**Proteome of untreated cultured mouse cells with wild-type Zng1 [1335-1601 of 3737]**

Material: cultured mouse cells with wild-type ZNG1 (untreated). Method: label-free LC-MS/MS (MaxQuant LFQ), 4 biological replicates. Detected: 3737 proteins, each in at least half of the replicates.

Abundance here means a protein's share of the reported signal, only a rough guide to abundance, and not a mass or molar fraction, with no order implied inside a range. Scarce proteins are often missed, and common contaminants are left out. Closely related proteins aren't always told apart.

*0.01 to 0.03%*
• Aaas [P58742]
• Acad9 [Q8JZN5]
• Acat1 [Q8QZT1]
• Aco1 [P28271]
• Adk [P55264]
• Arfgap2 [Q99K28]
• Arg1 [Q61176]
• Asl [Q91YI0]
• Atp6v1g1 [Q9CR51]
• Ccar1 [Q8CH18]
• Cdc42bpb [Q7TT50]
• Cdk6 [Q64261]
• Cfdp1 [O88271]
• Cgn [P59242]
• Cisd2 [Q9CQB5]
• Clpp [O88696]
• Cltb [Q6IRU5]
• Commd9 [Q8K2Q0]
• Cops8 [Q8VBV7]
• Dap3 [Q9ER88]
• Dctn1 [O08788]
• Ddx18 [Q8K363]
• Degs1 [O09005]
• Denr [Q9CQJ6]
• Dis3 [Q9CSH3]
• Dnajc9 [Q91WN1]
• Ehd4 [Q9EQP2]
• Eif2b5 [Q8CHW4]
• Epb41l3 [Q9WV92]
• Eps8 [Q08509]
• Exosc3 [Q7TQK4]
• Ftsj1 [Q8CBC7]
• Gak [Q99KY4]
• Gfm1 [Q8K0D5]
• Gfus [P23591]
• Glo1 [Q9CPU0]
• Gltp [Q9JL62]
• Gps1 [Q99LD4]
• Gsta4 [P24472]
• Gtf2f1 [Q3THK3]
• Heatr3 [Q8BQM4]
• Hells [Q60848]
• Hexim1 [Q8R409]
• Hip1r [Q9JKY5]
• Hras [Q61411]
• Igf2bp2 [Q5SF07]
• Ikbkb [O88351]
• Jmjd6 [Q9ERI5]
• Lad1 [P57016]
• Llgl2 [Q3TJ91]
• Lpp [Q8BFW7]
• Lsm4 [Q9QXA5]
• Luc7l [Q9CYI4]
• Map6 [Q7TSJ2]
• Mcts2 [Q9CQ21]
• Mri1 [Q9CQT1]
• Mrpl40 [Q9Z2Q5]
• Mrpl45 [Q9D0Q7]
• Myg1 [Q9JK81]
• Naa25 [Q8BWZ3]
• Napa [Q9DB05]
• Naxe [Q8K4Z3]
• Ncapg [E9PWG6]
• Ndufa13 [Q9ERS2]
• Ndufb4 [Q9CQC7]
• Ndufs2 [Q91WD5]
• Ndufv2 [Q9D6J6]
• Nip7 [Q9CXK8]
• Nob1 [Q8BW10]
• Nomo1 [Q6GQT9]
• Nsf [P46460]
• Nudcd2 [Q9CQ48]
• Numa1 [E9Q7G0]
• Nxf1 [Q99JX7]
• Pak1ip1 [Q9DCE5]
• Pbdc1 [Q9D0B6]
• Pdcd10 [Q8VE70]
• Pdcl3 [Q8BVF2]
• Pdlim5 [Q8CI51]
• Pdlim7 [Q3TJD7]
• Pds5a [Q6A026]
• Pfdn2 [O70591]
• Pgam5 [Q8BX10]
• Pmvk [Q9D1G2]
• Ppp1r14b [Q62084]
• Ppp1r8 [Q8R3G1]
• Ppp5c [Q60676]
• Prkag1 [O54950]
• Prkar2a [P12367]
• Prpf4 [Q9DAW6]
• Prpf40a [Q9R1C7]
• Pspc1 [Q8R326]
• Purb [O35295]
• Rab32 [Q9CZE3]
• Rala [P63321]
• Ranbp2 [Q9ERU9]
• Ranbp3 [Q9CT10]
• Rfc5 [Q9D0F6]
• RtcA [Q9D7H3]
• Scfd1 [Q8BRF7]
• Sec24c [G3X972]
• Sf3b4 [Q8QZY9]
• Sh3bgrl2 [Q8BG73]
• Slc25a1 [Q8JZU2]
• Slc25a11 [Q9CR62]
• Smc4 [Q8CG47]
• Smu1 [Q3UKJ7]
• Snx3 [O70492]
• Snx9 [Q91VH2]
• Sod2 [P09671]
• Src [P05480]
• Stk4 [Q9JI11]
• Strip1 [Q8C079]
• Stxbp2 [Q64324]
• Tbcb [Q9D1E6]
• Tial1 [P70318]
• Timm17a [Q9Z0V8]
• Tiprl [Q8BH58]
• Tm9sf2 [P58021]
• Tm9sf3 [Q9ET30]
• Topbp1 [Q6ZQF0]
• Trmt2a [Q8BNV1]
• Ttc1 [Q91Z38]
• Twf2 [Q9Z0P5]
• Txn2 [P97493]
• Txndc9 [Q9CQ79]
• Ube2z [Q3UE37]
• Uqcr10 [Q8R1I1]
• Uso1 [Q9Z1Z0]
• Vps4b [P46467]
• Xpo5 [Q924C1]
• Yme1l1 [O88967]
• Znrd2 [P56873]
• Zpr1 [Q62384]

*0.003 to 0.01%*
• Abi1 [Q8CBW3]
• Adi1 [Q99JT9]
• Ahcyl1 [Q80SW1]
• Aldh2 [P47738]
• Ankfy1 [Q810B6]
• Arhgef2 [Q60875]
• Arl1 [P61211]
• Atad1 [Q9D5T0]
• Atp13a1 [Q9EPE9]
• Bdh1 [Q80XN0]
• Bid [P70444]
• Bola1 [Q9D8S9]
• Bola2 [Q8BGS2]
• Bop1 [P97452]
• Casp3 [P70677]
• Ccar2 [Q8VDP4]
• Ccnb1 [P24860]
• Celf1 [P28659]
• Cisd1 [Q91WS0]
• Clptm1 [Q8VBZ3]
• Cnot9 [Q9JKY0]
• Coa7 [Q921H9]
• Comt [O88587]
• Csnk1d [Q9DC28]
• Cstf1 [Q99LC2]
• Ctsa [P16675]
• Ctsz [Q9WUU7]
• Cul4b [A2A432]
• Ddx46 [Q569Z5]
• Dhrs1 [Q99L04]
• Dnajc8 [Q6NZB0]
• Dsp [E9Q557]
• Edf1 [Q9JMG1]
• Efhd2 [Q9D8Y0]
• Elovl5 [Q8BHI7]
• Elp1 [Q7TT37]
• Emc8 [O70378]
• Enah [Q03173]
• Epm2aip1 [Q8VEH5]
• Epn3 [Q91W69]
• Erlin2 [Q8BFZ9]
• Exosc7 [Q9D0M0]
• Fam114a2 [Q8VE88]
• FAM120A [Q6A0A9]
• Fam3c [Q91VU0]
• Fkbp8 [O35465]
• Gaa [P70699]
• Gdi1 [P50396]
• Gemin5 [Q8BX17]
• Grb2 [Q60631]
• Gtpbp4 [Q99ME9]
• H2ax/H2ac21 [P27661]
• Heatr1 [G3X9B1]
• Hm13 [Q9D8V0]
• Hmbs [P22907]
• Hnrnpr [Q8VHM5]
• Hp1bp3 [Q3TEA8]
• Kcnk1 [O08581]
• Kif23 [E9Q5G3]
• Kif2c [Q922S8]
• Las1l [A2BE28]
• Lgmn [O89017]
• Lima1 [Q9ERG0]
• Mark2 [Q05512]
• Mavs [Q8VCF0]
• Mesd [Q9ERE7]
• Mrpl49 [Q9CQ40]
• Mrps35 [Q8BJZ4]
• Msh6 [P54276]
• Mthfd1l [Q3V3R1]
• Myl3/Myl1 [P09542]
• Ncbp1 [Q3UYV9]
• Nceh1 [Q8BLF1]
• Ncln [Q8VCM8]
• Ndufb10 [Q9DCS9]
• Nol6 [Q8R5K4]
• Ociad1 [Q9CRD0]
• Otud7b [B2RUR8]
• Paox [Q8C0L6]
• Pcnp [Q6P8I4]
• Pef1 [Q8BFY6]
• Pkn2 [Q8BWW9]
• Ppil1 [Q9D0W5]
• Ppme1 [Q8BVQ5]
• Ppp4c [P97470]
• Ppp4r2 [Q0VGB7]
• Prpf6 [Q91YR7]
• Ptcd3 [Q14C51]
• Pus1 [Q9WU56]
• Pus7 [Q91VU7]
• Raly [Q64012]
• Rbmxl1/Rbmx [Q91VM5]
• Rnaseh2a [Q9CWY8]
• Rnps1 [Q99M28]
• RO60 [O08848]
• Rock2 [P70336]
• Romo1 [P60603]
• Rprd1b [Q9CSU0]
• Sco2 [Q8VCL2]
• Sephs1 [Q8BH69]
• Sf3b6 [P59708]
• Sh3bgrl3 [Q91VW3]
• Slc7a1 [Q09143]
• Smc3 [Q9CW03]
• Snrpb2 [Q9CQI7]
• Snrpf [P62307]
• Spcs2 [Q9CYN2]
• Spcs3 [Q6ZWQ7]
• Srp54 [P14576]
• Stam2 [O88811]
• Stard10 [Q9JMD3]
• Stk24 [Q99KH8]
• Stt3b [Q3TDQ1]
• Stx6 [Q9JKK1]
• Supt5h [O55201]
• Tm9sf4 [Q8BH24]
• Tmed4 [Q8R1V4]
• Tmem11 [Q8BK08]
• Tmx3 [Q8BXZ1]
• Tnks1bp1 [P58871]
• Uba3 [Q8C878]
• Ube2o [Q6ZPJ3]
• Uhrf1 [Q8VDF2]
• Unc45a [Q99KD5]
• Usp10 [P52479]
• Vamp3 [P63024]
• Vasp [P70460]
• Vrk1 [Q80X41]
• Wasl [Q91YD9]
• Wipi2 [Q80W47]
• Yars1 [Q91WQ3]
• Zc3hav1 [Q3UPF5]
• Zw10 [O54692]